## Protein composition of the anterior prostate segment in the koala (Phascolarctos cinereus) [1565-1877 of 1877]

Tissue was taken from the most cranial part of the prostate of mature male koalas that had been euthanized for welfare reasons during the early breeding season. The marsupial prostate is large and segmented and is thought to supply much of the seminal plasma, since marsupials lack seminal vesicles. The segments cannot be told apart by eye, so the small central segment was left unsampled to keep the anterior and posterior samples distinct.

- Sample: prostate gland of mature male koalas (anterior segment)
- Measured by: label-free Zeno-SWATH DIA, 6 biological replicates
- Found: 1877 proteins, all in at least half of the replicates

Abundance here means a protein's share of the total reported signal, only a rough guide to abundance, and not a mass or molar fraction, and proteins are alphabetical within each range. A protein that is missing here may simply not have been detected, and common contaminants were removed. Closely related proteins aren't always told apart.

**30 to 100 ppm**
- ABAT, 4-aminobutyrate aminotransferase, mitochondrial [A0A6P5J2Q9]
- ABI3BP, Target of Nesh-SH3 isoform X2 [A0A6P5LB92]
- ACAD8, Isobutyryl-CoA dehydrogenase, mitochondrial isoform X1 [A0A6P5ITM8]
- ADSS, Adenylosuccinate synthetase isozyme 2 [A0A6P5JUQ0]
- AGO2, Protein argonaute-2 [A0A6P5IVV4]
- AGT, Angiotensinogen [A0A6P5LDM1]
- AIMP1, Aminoacyl tRNA synthase complex-interacting multifunctional protein 1 isoform X1 [A0A6P5J7V1]
- AIMP2, Aminoacyl tRNA synthase complex-interacting multifunctional protein 2 isoform X2 [A0A6P5IFI8]
- ALAD, Delta-aminolevulinic acid dehydratase [A0A6P5IG27]
- AP2A1, AP-2 complex subunit alpha [A0A6P5LLF6]
- AP3B1, AP-3 complex subunit beta [A0A6P5L6U4]
- AP3D1, AP-3 complex subunit delta-1 [A0A6P5M7T5]
- AP3M1, AP-3 complex subunit mu-1 [A0A6P5M0M0]
- APPL1, DCC-interacting protein 13-alpha [A0A6P5J153]
- ARPC1B, Actin-related protein 2/3 complex subunit [A0A6P5M392]
- BCKDHA, 2-oxoisovalerate dehydrogenase subunit alpha [A0A6P5JIP2]
- BLMH, Bleomycin hydrolase [A0A6P5I9K3]
- BPGM, Phosphoglycerate mutase [A0A6P5LIG6]
- BSG, Basigin [A0A6P5M1D0]
- C2, Complement C2 [A0A6P5J717]
- C5, complement C5 [A0A6P5KNE0]
- CCDC25, Coiled-coil domain-containing protein 25 [A0A6P5K2Z9]
- CD34, Hematopoietic progenitor cell antigen CD34 isoform X1 [A0A6P5LY93]
- CDC5L, Cell division cycle 5-like protein [A0A6P5L1T0]
- CHP1, Calcineurin B homologous protein 1 [A0A6P5M2Q3]
- CISD3, CDGSH iron-sulfur domain-containing protein 3, mitochondrial [A0A6P5LD08]
- CLDN1, Claudin [A0A6P5IDY5]
- CLIC2, Chloride intracellular channel protein [A0A6P5JAD9]
- CLINT1, Clathrin interactor 1 isoform X2 [A0A6P5KSS6]
- CNBP, CCHC-type zinc finger nucleic acid binding protein [A0A6P5JRG9]
- CNTN1, Contactin-1 [A0A6P5JJY4]
- COL4A1, Collagen alpha-1(IV) chain [A0A6P5IUD4]
- CORO1A, Coronin [A0A6P5LUT8]
- CPD, Carboxypeptidase D [A0A6P5IA59]
- CRYAB, Alpha-crystallin B chain [A0A6P5KLW1]
- CSK, Tyrosine-protein kinase [A0A6P5L3H4]
- CSNK1A1, non-specific serine/threonine protein kinase [A0A6P5ICK4]
- CSNK2A1, Casein kinase II subunit alpha [A0A6P5KL19]
- CUNH1orf123, CXXC motif containing zinc binding protein [A0A6P5KFM9]
- DCXR, L-xylulose reductase [A0A6P5LFD2]
- DENR, Density-regulated protein [A0A6P5IXQ5]
- DLG1, Disks large homolog 1 [A0A6P5IE57]
- EDC4, Enhancer of mRNA-decapping protein 4 [A0A6P5KH70]
- EEA1, early endosome antigen 1 [A0A6P5LUB7]
- EHD3, EH domain-containing protein 3 [A0A6P5J3U8]
- EIF1AX, Eukaryotic translation initiation factor 4C [A0A6P5KIU0]
- EIF4G2, Eukaryotic translation initiation factor 4 gamma 2 [A0A6P5LII8]
- EMC1, ER membrane protein complex subunit 1 [A0A6P5J357]
- EMILIN2, EMILIN-2 [A0A6P5J548]
- ENDOD1, Endonuclease domain-containing 1 protein [A0A6P5LI86]
- ENGASE, mannosyl-glycoprotein endo-beta-N-acetylglucosaminidase [A0A6P5LES3]
- ENO2, phosphopyruvate hydratase [A0A6P5KXI4]
- ENPP6, glycerophosphocholine cholinephosphodiesterase [A0A6P5LXX0]
- ENTPD1, Ectonucleoside triphosphate diphosphohydrolase 1 [A0A6P5L2Y2]
- F12, Coagulation factor XII [A0A6P5L9C9]
- FCGRT, IgG receptor FcRn large subunit p51 [A0A6P5LKT6]
- FLII, Protein flightless-1 homolog [A0A6P5IM48]
- FMR1, Synaptic functional regulator FMR1 isoform X4 [A0A6P5J7Y9]
- FNTA, Protein farnesyltransferase/geranylgeranyltransferase type-1 subunit alpha [A0A6P5IT18]
- G3BP1, Ras GTPase-activating protein-binding protein 1 isoform X1 [A0A6P5IFJ9]
- G3BP2, Ras GTPase-activating protein-binding protein 2 isoform X2 [A0A6P5KHN2]
- GDPD3, Glycerophosphodiester phosphodiesterase domain-containing protein 3 [A0A6P5M245]
- GMPS, GMP synthase (glutamine-hydrolyzing) [A0A6P5KHV9]
- GPA33, Cell surface A33 antigen [A0A6P5JH11]
- GPS1, COP9 signalosome complex subunit 1 isoform X3 [A0A6P5LFE7]
- HIKESHI, Protein Hikeshi [A0A6P5KUC1]
- HSPB6, Heat shock protein beta-6 [A0A6P5JJD5]
- HSPB8, Heat shock protein beta-8 [A0A6P5LYQ4]
- HSPH1, Heat shock protein 105 kDa [A0A6P5L411]
- HYI, Putative hydroxypyruvate isomerase [A0A6P5IUI3]
- IMPDH2, Inosine-5'-monophosphate dehydrogenase [A0A6P5L8K9]
- INA, Alpha-internexin isoform X3 [A0A6P5IMW6]
- IPO7, importin-7 [A0A6P5LM43]
- IRF6, Interferon regulatory factor 6 [A0A6P5M5R2]
- ITGA6, Integrin alpha-6 isoform X2 [A0A6P5KLZ6]
- ITGAV, Integrin alpha-V [A0A6P5JG48]
- JPH2, Junctophilin [A0A6P5K516]
- KIAA0368, proteasome-associated protein ECM29 homolog [A0A6P5J194]
- KPNA4, Importin subunit alpha [A0A6P5KG24]
- KTN1, Kinectin isoform X4 [A0A6P5K9C0]
- LAMP2, Lysosome-associated membrane glycoprotein 2 isoform X2 [A0A6P5J8X2]
- LAP3, Cytosol aminopeptidase [A0A6P5KRR5]
- LARS, leucine--tRNA ligase [A0A6P5IFL4]
- LOC110192777, Interferon-induced protein with tetratricopeptide repeats 5-like [A0A6P5IFB8]
- LOC110198412, Signal transducer and activator of transcription [A0A6P5J1Z2]
- LOC110198514, Alpha-aspartyl dipeptidase-like isoform X1 [A0A6P5JBK1]
- LOC110201601, Pulmonary surfactant-associated protein A-like [A0A6P5JI10]
- LOC110204721, Zymogen granule membrane protein 16-like [A0A6P5JQM5]
- LOC110209828, Sulfotransferase [A0A6P5KF71]
- LOC110209978, Guanylate-binding protein 1-like [A0A6P5KFW3]
- LOC110219340, ATP-binding cassette sub-family A member 10-like isoform X1 [A0A6P5LIT4]
- LOC110220559, Uncharacterized protein LOC110220559 [A0A6P5LPI1]
- LOC110223043, Malignant T-cell-amplified sequence [A0A6P5LZW1]
- LPO, Lactoperoxidase [A0A6P5KV65]
- LRBA, Lipopolysaccharide-responsive and beige-like anchor protein isoform X2 [A0A6P5KWK1]
- LSAMP, Limbic system-associated membrane protein isoform X2 [A0A6P5LWA4]
- MANF, Mesencephalic astrocyte-derived neurotrophic factor [A0A6P5LGK7]
- MAP2K2, Dual specificity mitogen-activated protein kinase kinase 2 [A0A6P5J7I0]
- MAP7, Ensconsin isoform X2 [A0A6P5KBD9]
- MARCKSL1, MARCKS-related protein [A0A6P5K256]
- MAT2B, Methionine adenosyltransferase 2 subunit beta [A0A6P5KQX2]
- MAVS, Mitochondrial antiviral-signaling protein isoform X1 [A0A6P5LFM8]
- MCCC1, Methylcrotonoyl-CoA carboxylase subunit alpha, mitochondrial isoform X1 [A0A6P5JQP4]
- ME2, Malic enzyme [A0A6P5JA46]
- MGST1, Microsomal glutathione S-transferase 1 [A0A6P5KXJ3]
- MIA3, Melanoma inhibitory activity protein 3 isoform X1 [A0A6P5JUE6]
- MLEC, Malectin isoform X2 [A0A6P5M1Q0]
- MMP7, Matrilysin [A0A6P5L4U8]
- MPP6, MAGUK p55 subfamily member 6 isoform X2 [A0A6P5KTN4]
- MPRIP, Myosin phosphatase Rho-interacting protein isoform X3 [A0A6P5ILF7]
- MPZ, Myelin protein P0 [A0A6P5J050]
- MRPL12, 39S ribosomal protein L12, mitochondrial [A0A6P5LEV8]
- MT-ND1, NADH-ubiquinone oxidoreductase chain 1 [O78706]
- MTA2, Metastasis-associated protein MTA2 [A0A6P5IZS0]
- MYADM, Myeloid-associated differentiation marker [A0A6P5LS41]
- MYO6, Unconventional myosin-VI [A0A6P5LC29]
- NDRG4, Protein NDRG4 isoform X1 [A0A6P5IAI5]
- NDUFA12, NADH dehydrogenase [ubiquinone] 1 alpha subcomplex subunit 12 [A0A6P5LXY2]
- NDUFB10, NADH dehydrogenase [ubiquinone] 1 beta subcomplex subunit 10 [A0A6P5LVD3]
- NDUFS2, NADH dehydrogenase [ubiquinone] iron-sulfur protein 2, mitochondrial [A0A6P5J004]
- NDUFS6, NADH dehydrogenase [ubiquinone] iron-sulfur protein 6, mitochondrial [A0A6P5JMV8]
- NDUFS8, NADH dehydrogenase [ubiquinone] iron-sulfur protein 8, mitochondrial [A0A6P5IYR5]
- NFIB, Nuclear factor 1 [A0A6P5ITM4]
- NIT1, Nitrilase homolog 1 isoform X2 [A0A6P5J914]
- NMT1, Glycylpeptide N-tetradecanoyltransferase [A0A6P5LBT5]
- NOMO2, Nodal modulator 2 isoform X2 [A0A6P5J130]
- OPA1, Dynamin-like GTPase OPA1, mitochondrial [A0A6P5IE50]
- OXSR1, Serine/threonine-protein kinase OSR1 [A0A6P5IVP0]
- PACSIN3, Protein kinase C and casein kinase substrate in neurons protein 3 isoform X1 [A0A6P5M407]
- PCOLCE, Procollagen C-endopeptidase enhancer 1 isoform X1 [A0A6P5JKT4]
- PDCD5, Programmed cell death protein 5 [A0A6P5K733]
- PDLIM1, PDZ and LIM domain protein 1 [A0A6P5LA49]
- PITHD1, PITH domain-containing protein 1 [A0A6P5K1B4]
- PITRM1, Presequence protease, mitochondrial [A0A6P5KK87]
- PLP2, Proteolipid protein 2 [A0A6P5JLW8]
- PPM1A, Protein phosphatase 1A [A0A6P5KC51]
- PRKAA1, Acetyl-CoA carboxylase kinase [A0A6P5L0Y0]
- PRMT5, Protein arginine N-methyltransferase 5 [A0A6P5M9B8]
- PSAT1, Phosphoserine aminotransferase [A0A6P5KZ71]
- PSMD8, 26S proteasome non-ATPase regulatory subunit 8 [A0A6P5JJ57]
- PTGDS, Prostaglandin-H2 D-isomerase [A0A6P5JYH1]
- PTK7, Inactive tyrosine-protein kinase 7 [A0A6P5JE27]
- QPRT, Nicotinate-nucleotide pyrophosphorylase [carboxylating] [A0A6P5M0D2]
- RAB35, Ras-related protein Rab-35 isoform X1 [A0A6P5M551]
- RAB4A, Ras-related protein Rab-4 [A0A6P5LCQ4]
- RAB8B, Ras-related protein Rab-8B [A0A6P5IZC7]
- RAP1GDS1, Rap1 GTPase-GDP dissociation stimulator 1 isoform X2 [A0A6P5LZW3]
- RCN2, Reticulocalbin-2 [A0A6P5JBK6]
- RCN3, Reticulocalbin-3 isoform X2 [A0A6P5LKT8]
- RELA, Transcription factor p65 isoform X1 [A0A6P5IPL5]
- RFTN1, Raftlin [A0A6P5KBL7]
- ROCK2, Rho-associated protein kinase [A0A6P5K6J6]
- RRAS2, Ras-related protein R-Ras2 isoform X1 [A0A6P5LRK2]
- SART3, Squamous cell carcinoma antigen recognized by T-cells 3 [A0A6P5LYL3]
- SCRN2, Secernin-2 [A0A6P5L4J4]
- SDF4, 45 kDa calcium-binding protein [A0A6P5JDE9]
- SEC23IP, SEC23-interacting protein isoform X2 [A0A6P5KEA8]
- SEC24C, protein transport protein Sec24C [A0A6P5LT31]
- SEPHS1, Selenide, water dikinase 1 [A0A6P5LBP7]
- SEPT10, Septin [A0A6P5IQH3]
- SERPINF2, Alpha-2-antiplasmin [A0A6P5M2H0]
- SF3A1, splicing factor 3A subunit 1 [A0A6P5L3E5]
- SF3A3, Splicing factor 3A subunit 3 [A0A6P5K2H6]
- SF3B1, Splicing factor 3B subunit 1 isoform X1 [A0A6P5KTM1]
- SLC29A1, Equilibrative nucleoside transporter 1 isoform X2 [A0A6P5KUK8]
- SLC44A2, Choline transporter-like protein [A0A6P5KYW8]
- SLK, non-specific serine/threonine protein kinase [A0A6P5KDM1]
- SNRNP200, Activating signal cointegrator 1 complex subunit 3 [A0A6P5KGL3]
- SNRNP40, U5 small nuclear ribonucleoprotein 40 kDa protein [A0A6P5K224]
- SPG20, Spartin isoform X1 [A0A6P5JJD4]
- SPTLC1, Serine palmitoyltransferase 1 [A0A6P5JG09]
- SRP72, Signal recognition particle subunit SRP72 [A0A6P5JIK1]
- SRSF11, Serine/arginine-rich splicing factor 11 isoform X2 [A0A6P5KSC9]
- SRSF5, Serine/arginine-rich splicing factor 5 isoform X1 [A0A6P5LPS3]
- STK26, non-specific serine/threonine protein kinase [A0A6P5ITS3]
- STT3B, dolichyl-diphosphooligosaccharide--protein glycotransferase [A0A6P5KW96]
- STXBP3, Syntaxin-binding protein 3 [A0A6P5LHK1]
- TARDBP, TAR DNA-binding protein 43 isoform X2 [A0A6P5J5T8]
- TBCA, Tubulin-specific chaperone A [A0A6P5L740]
- TBCB, Tubulin-folding cofactor B [A0A6P5JIT8]
- TBCD, Tubulin-specific chaperone D [A0A6P5KCG4]
- TFCP2, Alpha-globin transcription factor CP2 [A0A6P5IKU4]
- TGOLN2, Trans-Golgi network integral membrane protein 2 isoform X2 [A0A6P5ISJ4]
- TJP1, Tight junction protein ZO-1 isoform X3 [A0A6P5IAA5]
- TJP2, Tight junction protein ZO-2 isoform X1 [A0A6P5LH67]
- TK2, thymidine kinase 2, mitochondrial [A0A6P5KJD9]
- TNC, tenascin [A0A6P5KMU7]
- TNKS1BP1, 182 kDa tankyrase-1-binding protein [A0A6P5J7X1]
- TOMM40, Mitochondrial import receptor subunit TOM40 homolog [A0A6P5LPE6]
- TPD52L1, Tumor protein D53 isoform X1 [A0A6P5KAY0]
- TPR, Nucleoprotein TPR [A0A6P5K424]
- TRIM2, Tripartite motif-containing protein 2 [A0A6P5KV95]
- TWF2, twinfilin-2 [A0A6P5J7K1]
- TXNDC17, Thioredoxin domain-containing protein 17 [A0A6P5IGV5]
- TXNL1, Thioredoxin-like protein 1 isoform X1 [A0A6P5KWA4]
- UBA2, SUMO-activating enzyme subunit 2 [A0A6P5K6Q2]
- UBQLN1, Ubiquilin-1 isoform X2 [A0A6P5IKU1]
- UBXN4, UBX domain-containing protein 4 [A0A6P5M328]
- UCHL3, Ubiquitin carboxyl-terminal hydrolase [A0A6P5KR43]
- UCKL1, Uridine-cytidine kinase [A0A6P5JSV5]
- VPS26B, Vacuolar protein sorting-associated protein 26B [A0A6P5IZP1]
- XRCC6, X-ray repair cross-complementing protein 6 isoform X1 [A0A6P5K0A0]
- YKT6, Synaptobrevin homolog YKT6 isoform X2 [A0A6P5K370]
- ZNF207, BUB3-interacting and GLEBS motif-containing protein ZNF207 isoform X5 [A0A6P5I981]

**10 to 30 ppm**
- AARSD1, Alanyl-tRNA editing protein Aarsd1 [A0A6P5JB10]
- AASS, Alpha-aminoadipic semialdehyde synthase, mitochondrial isoform X1 [A0A6P5ISX4]
- ABCD3, ATP-binding cassette sub-family D member 3 isoform X1 [A0A6P5LAK5]
- ACSL1, Long-chain-fatty-acid--CoA ligase [A0A6P5LXK9]
- ADAR, Double-stranded RNA-specific adenosine deaminase isoform X3 [A0A6P5KNP3]
- AGPS, Alkylglycerone-phosphate synthase [A0A6P5KM82]
- ALDH3A2, Aldehyde dehydrogenase [A0A6P5LVJ3]
- AMT, Aminomethyltransferase [A0A6P5LD02]
- APOE, Apolipoprotein E [A0A6P5LLJ8]
- ARHGDIB, Rho GDP-dissociation inhibitor 2 [A0A6P5KVQ9]
- ARHGDIG, Rho GDP-dissociation inhibitor 3 isoform X1 [A0A6P5LVB3]
- ATG3, Ubiquitin-like-conjugating enzyme ATG3 [A0A6P5M2N8]
- ATP6V1E1, V-type proton ATPase subunit E 1 [A0A6P5LGN2]
- AUH, Methylglutaconyl-CoA hydratase, mitochondrial [A0A6P5JMT8]
- BAAT, Bile acid-CoA:amino acid N-acyltransferase [A0A6P5LID4]
- C1QA, Complement C1q subcomponent subunit A [A0A6P5K0P6]
- CASP3, Caspase-3 [A0A6P5M564]
- CBS, Cystathionine beta-synthase [A0A6P5J5F5]
- CBX1, Chromobox protein homolog 1 [A0A6P5L5K1]
- CHTOP, Chromatin target of PRMT1 protein isoform X3 [A0A6P5KNX8]
- CKAP5, cytoskeleton-associated protein 5 [A0A6P5M4H7]
- CMPK2, UMP-CMP kinase 2, mitochondrial [A0A6P5KUA2]
- COLGALT1, procollagen galactosyltransferase [A0A6P5KZG7]
- COPS2, COP9 signalosome complex subunit 2 [A0A6P5JQI0]
- CPT2, Carnitine O-palmitoyltransferase 2, mitochondrial [A0A6P5KD67]
- DDX58, RNA helicase [A0A0U4HV63]
- DNAJC11, DnaJ homolog subfamily C member 11 isoform X1 [A0A6P5J8U7]
- DNPEP, Aspartyl aminopeptidase [A0A6P5LLL9]
- EMC2, ER membrane protein complex subunit 2 [A0A6P5IXZ1]
- ENOPH1, Enolase-phosphatase E1 isoform X2 [A0A6P5KEV1]
- ERO1B, ERO1-like protein beta [A0A6P5LDI6]
- FGL2, Fibroleukin [A0A6P5K4B7]
- GALE, UDP-glucose 4-epimerase [A0A6P5K0Y9]
- GAP43, Neuromodulin [A0A6P5LZS7]
- GHITM, Growth hormone-inducible transmembrane protein [A0A6P5L3W2]
- GMPR2, GMP reductase [A0A6P5IW31]
- GPC4, Glypican-4 [A0A6P5J3J4]
- GRB2, Growth factor receptor-bound protein 2 [A0A6P5LKM7]
- GSDMD, Gasdermin-D [A0A6P5KX81]
- HERC4, Probable E3 ubiquitin-protein ligase HERC4 isoform X2 [A0A6P5L617]
- HSDL2, Hydroxysteroid dehydrogenase-like protein 2 [A0A6P5J1A0]
- HSPA12B, Heat shock 70 kDa protein 12B [A0A6P5LF30]
- IDH3G, Isocitrate dehydrogenase [A0A6P5JNX2]
- ISG15, Ubiquitin-like protein ISG15 [A0A6P5JML4]
- ISYNA1, Inositol-3-phosphate synthase 1 [A0A6P5M861]
- ITGA2, Integrin alpha-2 isoform X1 [A0A6P5L413]
- ITPR3, Inositol 1,4,5-trisphosphate receptor [A0A6P5LEC9]
- IVNS1ABP, Influenza virus NS1A-binding protein [A0A6P5K420]
- KDELC1, KDEL motif-containing protein 1 [A0A6P5J109]
- KPNA3, Importin subunit alpha [A0A6P5KU41]
- L2HGDH, L-2-hydroxyglutarate dehydrogenase, mitochondrial [A0A6P5M1G9]
- LOC110209976, guanylate-binding protein 7-like [A0A6P5KIK2]
- LOC110214202, Lymphocyte antigen 6H-like [A0A6P5KXK3]
- LOC110215491, Annexin [A0A6P5LAP3]
- LOC110217612, Paraoxonase [A0A6P5LCK1]
- LOC110219652, NADH-cytochrome b5 reductase [A0A6P5LS38]
- LOC110222160, Tapasin-related protein-like [A0A6P5LVV0]
- LTBP2, latent-transforming growth factor beta-binding protein 2 [A0A6P5K990]
- LXN, Latexin [A0A6P5KG08]
- MAPK14, Mitogen-activated protein kinase 14 [A0A6P5LBG4]
- MESDC2, LRP chaperone MESD [A0A6P5IKD1]
- MFAP5, Microfibrillar-associated protein 5 [A0A6P5L313]
- MINDY1, Ubiquitin carboxyl-terminal hydrolase [A0A6P5LPE1]
- MYBBP1A, Myb-binding protein 1A [A0A6P5INC5]
- MYL1, Myosin light chain 1/3, skeletal muscle isoform [A0A6P5M113]
- MYO1D, Unconventional myosin-Id [A0A6P5IJH3]
- NFIX, Nuclear factor 1 [A0A6P5KYN9]
- NPEPL1, Probable aminopeptidase NPEPL1 [A0A6P5JSA5]
- NRDC, Nardilysin isoform X1 [A0A6P5KD51]
- NRP2, Neuropilin [A0A6P5J2E1]
- NSUN2, tRNA (cytosine(34)-C(5))-methyltransferase [A0A6P5LP42]
- NT5C2, Cytosolic purine 5'-nucleotidase [A0A6P5IMK5]
- NT5E, 5'-nucleotidase [A0A6P5JF00]
- NUP155, Nuclear pore complex protein Nup155 isoform X2 [A0A6P5L4A9]
- P4HA1, Prolyl 4-hydroxylase subunit alpha-1 [A0A6P5LWW9]
- PELP1, Proline-, glutamic acid- and leucine-rich protein 1 isoform X2 [A0A6P5IJE5]
- PIP4K2A, Phosphatidylinositol 5-phosphate 4-kinase type-2 alpha [A0A6P5IN34]
- PLAA, phospholipase A-2-activating protein [A0A6P5J3D1]
- POGLUT1, Protein O-glucosyltransferase 1 isoform X1 [A0A6P5K835]
- PRPF6, Pre-mRNA-processing factor 6 [A0A6P5JSV9]
- PXN, Paxillin isoform X2 [A0A6P5LYV3]
- QPCT, Glutaminyl-peptide cyclotransferase [A0A6P5IPM7]
- RANBP3, Ran-binding protein 3 isoform X4 [A0A6P5IY26]
- RBM8A, RNA-binding protein 8A [A0A6P5LQB0]
- SERPINI1, Neuroserpin [A0A6P5JNP8]
- SMARCE1, SWI/SNF-related matrix-associated actin-dependent regulator of chromatin subfamily E member 1 [A0A6P5L4B0]
- SMU1, WD40 repeat-containing protein SMU1 [A0A6P5LVR6]
- SOD3, Superoxide dismutase [A0A6P5KQY4]
- SRRM2, serine/arginine repetitive matrix protein 2 [A0A6P5L3H3]
- SRSF9, Serine/arginine-rich splicing factor 9 [A0A6P5M4X5]
- STAT3, Signal transducer and activator of transcription [A0A6P5J1P1]
- SYNGR3, Synaptogyrin [A0A6P5LV96]
- TAP2, ABC-type antigen peptide transporter [A0A6P5J8Q6]
- TAPBP, Tapasin [A0A6P5LAN7]
- TARSL2, threonine--tRNA ligase [A0A6P5IAE5]
- TCEA1, Transcription elongation factor [A0A6P5LSP5]
- TIMP1, Metalloproteinase inhibitor 1 [A0A6P5JM40]
- TMED3, Transmembrane emp24 domain-containing protein 3 [A0A6P5IQW5]
- TPPP3, Tubulin polymerization-promoting protein family member 3 [A0A6P5KKP8]
- TROVE2, 60 kDa SS-A/Ro ribonucleoprotein isoform X1 [A0A6P5K4E6]
- USP4, Ubiquitin carboxyl-terminal hydrolase [A0A6P5L9D4]
- USP9X, ubiquitinyl hydrolase 1 [A0A6P5IKT8]
- ZADH2, Prostaglandin reductase 3 isoform X1 [A0A6P5L573]

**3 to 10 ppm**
- ABCG2, Broad substrate specificity ATP-binding cassette transporter ABCG2 [A0A6P5KEL2]
- CCDC6, Coiled-coil domain-containing protein 6 [A0A6P5LAR4]
- NME3, Nucleoside diphosphate kinase [A0A6P5M1B1]
- NOLC1, Nucleolar and coiled-body phosphoprotein 1 isoform X2 [A0A6P5ILV2]
- PDPR, pyruvate dehydrogenase phosphatase regulatory subunit, mitochondrial [A0A6P5IKD9]
- POSTN, Periostin isoform X6 [A0A6P5ITZ5]